**Sptan1 – Spectrin alpha chain, non-erythrocytic 1 in Mus musculus (entries 1 to 225 of 675)**

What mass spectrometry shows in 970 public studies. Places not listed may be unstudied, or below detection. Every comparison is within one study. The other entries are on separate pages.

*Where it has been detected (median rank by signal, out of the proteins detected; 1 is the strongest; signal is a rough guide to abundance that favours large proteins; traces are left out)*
prefrontal cortex | #2 of 5600 (4 studies, 1 to 1100)
liver endothelial cells | #3 of 4100 (1 study)
colon epithelium (Mus musculus with Citrobacter rodentium) | #5 of 6300 (1 study)
embryo head | #6 of 7400 (1 study)
medial prefrontal cortex | #4 of 2400 (1 study)
skin fibroblasts | #6 of 5400 (1 study)
forebrain | #6 of 4700 (2 studies, 1 to 11)
ventral tegmental area | #5 of 3200 (1 study)
thalamus | #6 of 5200 (2 studies, 1 to 12)
glomeruli | #9 of 9700 (1 study)
liver sinusoidal endothelial cells | #8 of 6500 (1 study)
hippocampal slice culture | #5 of 1800 (1 study)
mixed forebrain culture | #7 of 3300 (1 study)
cortico-hippocampal neurons | #8 of 3800 (1 study)
alveolar type 2 cells | #8 of 3700 (1 study)
glomerular endothelial cells | #9 of 4000 (1 study)
submandibular gland | #9 of 3900 (1 study)
lens fiber cells | #7 of 2300 (1 study)
MH22a cells | #12 of 6300 (1 study)
cerebral cortex | #10 of 4400 (16 studies, middle half 3 to 64)
lung endothelial cells | #5 of 900 (1 study)
hippocampus | #11 of 4100 (47 studies, middle half 2 to 100)
motor cortex | #8 of 2100 (1 study)
NSC-34 cells | #14 of 6300 (1 study)
spinal cord neural stem cells | #13 of 5400 (1 study)
B16-F10 cells | #18 of 7400 (1 study)
B16 cells | #17 of 5600 (1 study)
mesangial cells | #14 of 3500 (1 study)
cortex | #12 of 2500 (5 studies, 2 to 420)
brain | #17 of 4400 (47 studies, middle half 4 to 130)
caudate putamen | #10 of 1500 (1 study)
striatum | #19 of 4700 (11 studies, middle half 12 to 50)
heart endothelial cells | #8 of 820 (1 study)
cerebral microvessels | #14 of 2300 (1 study)
naive CD4+ T cells | #18 of 3500 (4 studies, 17 to 110)
lung fibroblasts | #29 of 7100 (1 study)
Purkinje cells | #18 of 2600 (1 study)
medial forebrain bundle | #14 of 1500 (1 study)
KP-1 cells | #22 of 3600 (1 study)
ventral mesencephalon | #14 of 1500 (1 study)
lens | #20 of 3100 (2 studies, 18 to 23)
sublingual gland | #24 of 3900 (1 study)
cortical astrocytes | #24 of 3900 (2 studies, 7 to 41)
skeletal muscle endothelial cells | #11 of 810 (1 study)
nucleus accumbens | #16 of 1700 (4 studies, 5 to 130)
diaphragm | #32 of 6100 (1 study)
cortical neurons (Mus musculus with West Nile virus) | #29 of 4800 (1 study)
Hoxb8-FL cells | #22 of 2600 (1 study)
podocytes | #32 of 5500 (2 studies, 12 to 52)
pericytes | #31 of 5000 (1 study)
B cells | #36 of 6000 (3 studies, 30 to 65)
cultured hippocampal neurons | #31 of 4400 (1 study)
KPK cells | #29 of 3700 (1 study)
epididymal white adipose tissue | #34 of 4800 (5 studies, 4 to 260)
spinal cord stem cell cultures | #35 of 4900 (1 study)
hepatocellular carcinoma tumor | #17 of 1100 (1 study)
cortical thymic epithelial cells | #28 of 2900 (1 study)
lung tumor | #37 of 5000 (2 studies, 14 to 60)
TtT/GF cells | #24 of 2000 (1 study)
suprachiasmatic nucleus | #21 of 1500 (1 study)
peritoneal exudate cells | #38 of 4700 (1 study)
activated CD4+ T cells | #38 of 4600 (2 studies, 32 to 43)
brain endothelial cells | #33 of 3100 (7 studies, 1 to 230)
dorsal root ganglion macrophages | #26 of 1900 (1 study)
proximal colon | #48 of 5900 (1 study)
peritoneal mast cells | #43 of 4700 (1 study)
trachea | #23 of 1300 (1 study)
distal colon | #52 of 6000 (1 study)
ML-1 cells | #59 of 7000 (1 study)
blood basophils | #43 of 3700 (1 study)
colon epithelial cells | #53 of 4700 (5 studies, 10 to 100)
frontal cortex | #53 of 4200 (3 studies, 38 to 97)
pulmonary artery smooth muscle cells | #39 of 2200 (1 study)
lymph node T cells | #70 of 7000 (1 study)
muscle satellite cells | #44 of 2700 (1 study)
spleen B cells | #68 of 5900 (2 studies, 62 to 74)
kidney glomerulus | #84 of 8800 (1 study)
Th2 cells | #77 of 7200 (2 studies, 63 to 91)
induced regulatory T cells | #57 of 3800 (1 study)
kidney cortex | #40 of 1800 (1 study)
retina | #54 of 3000 (16 studies, middle half 24 to 200)
cortical cultures (Mus musculus with Human alphaherpesvirus 1) | #65 of 4100 (1 study)
back skin | #63 of 3600 (1 study)
CD4+ T cells | #82 of 6100 (9 studies, middle half 67 to 560)
iKras PDAC cells | #76 of 5100 (1 study)
reprogrammed hepatocytes | #66 of 3800 (1 study)
bone marrow pro/pre-B cells | #69 of 4200 (1 study)
lung neutrophils | #68 of 4000 (2 studies, 31 to 100)
cardiac endothelial cells | #50 of 2100 (1 study)
fibroblasts | #87 of 6400 (2 studies, 19 to 160)
dentate gyrus | #68 of 3800 (2 studies, 52 to 83)
AML cells | #83 of 5600 (1 study)
lacrimal gland | #43 of 1500 (1 study)
lung | #80 of 5000 (21 studies, middle half 13 to 140)
CLU177 cells | #73 of 4100 (1 study)
circle of Willis | #73 of 4000 (1 study)
hippocampal CA pyramidal cell layer | #71 of 3800 (1 study)
midbrain | #83 of 5100 (1 study)
cerebellum | #72 of 3600 (11 studies, middle half 26 to 110)
cecum | #79 of 4200 (1 study)
forepaw | #72 of 3500 (1 study)
dentate gyrus granule cell layer | #75 of 3700 (1 study)
blood progenitor cells | #110 of 8300 (1 study)
embryonic heart ventricle | #28 of 500 (1 study)
abscess interface (Mus musculus with Staphylococcus aureus) | #59 of 2200 (1 study)
flexor digitorum brevis muscle | #53 of 1700 (1 study)
NCU10K cells | #78 of 3600 (1 study)
visceral adipose tissue | #100 of 6300 (2 studies, 86 to 120)
ileum | #53 of 1600 (3 studies, 38 to 180)
spermatogonia | #100 of 5900 (2 studies, 63 to 140)
Ba/F3 cells | #95 of 4900 (3 studies, 73 to 170)
spermatocytes | #120 of 7000 (1 study)
gastric epithelial cells | #92 of 4400 (1 study)
LM3 cells | #110 of 5800 (1 study)
colon crypt stem cells | #56 of 1600 (1 study)
LLC cells | #100 of 5500 (1 study)
T cells | #100 of 5100 (4 studies, 29 to 750)
primary neurons | #100 of 5000 (2 studies, 36 to 170)
back skin dermis | #63 of 1900 (1 study)
colon absorptive progenitor cells | #59 of 1600 (1 study)
E0771 cells | #110 of 6000 (1 study)
colon enterocytes | #57 of 1500 (1 study)
intestinal organoids | #100 of 4600 (3 studies, 68 to 790)
intestinal smooth muscle | #47 of 960 (1 study)
hypothalamus | #96 of 3900 (9 studies, middle half 17 to 150)
sciatic nerve | #120 of 6400 (5 studies, 8 to 160)
colon | #93 of 3400 (11 studies, middle half 83 to 320)
neocortex | #110 of 5100 (1 study)
intestinal villus | #51 of 1000 (1 study)
activated splenocytes | #110 of 5000 (1 study)
subcutaneous adipose tissue | #130 of 6200 (2 studies, 110 to 150)
colon (Mus musculus with Citrobacter rodentium) | #110 of 4700 (1 study)
bone marrow neutrophils | #110 of 3700 (4 studies, 54 to 340)
hematopoietic stem cells | #68 of 1500 (3 studies, 33 to 530)
corpus callosum | #130 of 5100 (2 studies, 19 to 230)
hepatoma cells | #160 of 8600 (1 study)
spinal cord | #100 of 3300 (6 studies, 21 to 210)
cortical neurons | #130 of 5200 (8 studies, middle half 29 to 260)
naive CD8+ T cells | #130 of 4700 (2 studies, 87 to 170)
intestinal crypt (Paneth cell-enriched) | #59 of 1000 (1 study)
neural retina | #150 of 6200 (2 studies, 31 to 260)
colonic mucus | #73 of 1500 (1 study)
NIH-3T3 cells | #130 of 4600 (8 studies, middle half 95 to 260)
kidney medullary cells | #130 of 4200 (1 study)
cardiomyocytes | #150 of 5500 (3 studies, 53 to 220)
heart infarct border zone | #110 of 2900 (1 study)
gastruloids | #140 of 5000 (1 study)
dorsal root ganglion | #180 of 7900 (3 studies, 7 to 210)
ear dermis | #89 of 2000 (1 study)
somites | #180 of 7500 (1 study)
hippocampal neurons | #180 of 7300 (2 studies, 65 to 300)
posterior presomitic mesoderm | #180 of 7400 (1 study)
MIN6 cells | #160 of 5600 (2 studies, 120 to 190)
kidney abscess (Mus musculus with Staphylococcus aureus) | #97 of 2100 (1 study)
anterior presomitic mesoderm | #180 of 7500 (1 study)
cortical GFP-negative cells | #140 of 3900 (2 studies, 75 to 200)
right atrium | #170 of 5500 (2 studies, 51 to 290)
gonadal adipose tissue | #190 of 6400 (1 study)
embryonic cerebral cortex | #190 of 6200 (2 studies, 140 to 240)
middle cerebral artery | #78 of 1100 (1 study)
cochlea | #87 of 1300 (1 study)
heart | #140 of 3400 (36 studies, middle half 56 to 360)
intestine | #220 of 7600 (3 studies, 39 to 350)
left atrium | #180 of 5300 (2 studies, 78 to 280)
head | #190 of 5800 (1 study)
large intestine | #220 of 7300 (1 study)
MPC3 cells | #130 of 2500 (1 study)
activated B cells | #230 of 7800 (2 studies, 140 to 320)
colon secretory progenitor cells | #91 of 1100 (1 study)
left ventricle | #190 of 4700 (6 studies, 69 to 460)
embryo | #210 of 5700 (1 study)
astrocytes | #230 of 6800 (2 studies, 220 to 240)
cardiac outflow tract | #220 of 6200 (1 study)
bone marrow monocytes | #180 of 4100 (1 study)
tail tendon | #140 of 2300 (1 study)
type II pneumocytes | #120 of 1600 (1 study)
bEnd.3 cells | #220 of 5300 (2 studies, 16 to 420)
cortical cultures | #150 of 2700 (2 studies, 40 to 270)
tendon | #170 of 3000 (2 studies, 88 to 240)
right ventricle | #210 of 4800 (4 studies, 100 to 410)
cornea (Mus musculus with Homo sapiens) | #90 of 830 (1 study)
heart left ventricle | #150 of 2200 (7 studies, 21 to 1400)
colon tuft cells | #92 of 830 (1 study)
lung tumor-derived cells | #140 of 1800 (1 study)
bone marrow inflammatory monocytes | #270 of 6700 (1 study)
quadriceps muscle | #190 of 3100 (3 studies, 170 to 1300)
hippocampal graft (Homo sapiens with Mus musculus) | #300 of 7600 (1 study)
glomerulus | #220 of 4200 (5 studies, 15 to 290)
pancreatic epithelial cells | #250 of 5400 (1 study)
neural stem cells | #210 of 3600 (4 studies, 6 to 980)
testis | #260 of 5500 (8 studies, middle half 210 to 500)
cytotoxic T cells | #280 of 6600 (5 studies, 270 to 320)
brainstem | #200 of 3300 (1 study)
aorta | #210 of 3600 (5 studies, 110 to 320)
brown adipose tissue | #230 of 4300 (11 studies, middle half 110 to 350)
kidney | #250 of 4800 (26 studies, middle half 30 to 400)
Th17 cells | #240 of 4600 (2 studies, 29 to 450)
adipose tissue | #290 of 6500 (1 study)
small intestine | #260 of 5200 (3 studies, 140 to 710)
lung adenocarcinoma cells | #270 of 5500 (1 study)
J774A.1 cells (Mus musculus with Mycobacterium smegmatis) | #78 of 430 (1 study)
dendritic cells | #89 of 560 (1 study)
thoracic aorta | #250 of 4400 (2 studies, 66 to 440)
paw skin | #320 of 6900 (2 studies)
forebrain excitatory neurons | #260 of 4700 (1 study)
preosteoclasts | #290 of 5600 (1 study)
cecal submucosal edema | #180 of 2100 (1 study)
EpH4 cells | #160 of 1800 (1 study)
ovary | #320 of 6900 (2 studies, 53 to 600)
T-cell blasts | #250 of 4100 (1 study)
Y1 cells | #230 of 3400 (1 study)
mIMCD-3 cells | #280 of 5100 (2 studies, 150 to 410)
splenic CD4+ T cells | #160 of 1700 (1 study)
small mesenteric artery | #130 of 1100 (1 study)
cornea | #130 of 1000 (2 studies, 91 to 160)
skin | #210 of 2600 (4 studies, 34 to 430)
subcutaneous white adipose tissue | #320 of 6100 (3 studies, 180 to 360)
synovial fluid | #180 of 2000 (1 study)
Pfa1 cells | #270 of 4100 (1 study)
fetal liver HSPCs | #260 of 3800 (1 study)
tenocytes | #340 of 6200 (1 study)
gonadal white adipocytes | #380 of 7600 (1 study)
intestinal crypts | #270 of 3800 (2 studies, 260 to 280)
muscle | #210 of 2200 (2 studies, 80 to 340)
kidney tubules | #360 of 6100 (2 studies, 270 to 440)